Rattus norvegicus Osbpl6 Oxysterol-binding protein

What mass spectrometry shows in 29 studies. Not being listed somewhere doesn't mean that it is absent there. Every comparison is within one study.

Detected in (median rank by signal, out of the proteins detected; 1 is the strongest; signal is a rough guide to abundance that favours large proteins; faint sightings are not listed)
* frontal cortex — no. 1400 of 6700 (1 study)
* right atrium — no. 1800 of 5700 (1 study)
* left atrium — no. 1800 of 5600 (1 study)
* cerebellum molecular layer — no. 1800 of 5100 (1 study)
* cerebellar white matter — no. 1800 of 4900 (1 study)
* left ventricle — no. 2000 of 5400 (1 study)
* heart — no. 2400 of 6400 (3 studies, 1400 to 3100)
* right ventricle — no. 2200 of 5300 (1 study)
* hippocampus — no. 2400 of 5200 (6 studies, 1900 to 3600)
* lung — no. 2900 of 7600 (2 studies, 2600 to 3200)
* heart left ventricle — no. 2000 of 3300 (1 study)
* spinal cord — no. 3100 of 6700 (2 studies, 2800 to 3300)
* medial amygdala — no. 2600 of 4500 (1 study)
* cerebral cortex — no. 2600 of 3900 (1 study)
* Sertoli cells — no. 2700 of 4400 (1 study)
* neurointermediate lobe of pituitary — no. 3600 of 7400 (2 studies, 2700 to 4600)
* trigeminal ganglion — no. 3100 of 4800 (1 study)
* medial prefrontal cortex — no. 3000 of 4500 (1 study)
* cultured neuronal cells — no. 3800 of 6300 (1 study)
* cardiomyocytes — no. 3600 of 5500 (1 study)
* nucleus accumbens — no. 4100 of 5900 (2 studies, 3200 to 5000)
* INS-1E cells — no. 7000 of 10000 (1 study)

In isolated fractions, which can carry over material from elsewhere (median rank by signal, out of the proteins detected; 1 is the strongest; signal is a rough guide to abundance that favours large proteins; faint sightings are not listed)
* frontal cortex, synaptosomes — no. 1600 of 6700 (1 study)

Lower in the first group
* Tbx18 transduction vs GFP transduction — neonatal rat ventricular myocytes in culture — 1.8-fold (n=5)

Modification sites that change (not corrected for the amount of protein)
* S44 phosphorylation (D4A0F3): DNP vs untreated — differentiated rat L6 myotubes — 2.2-fold lower (n=4)
* S44 phosphorylation (D4A0F3): hyperosmotic stress vs untreated — differentiated rat L6 myotubes — 1.6-fold higher (n=3)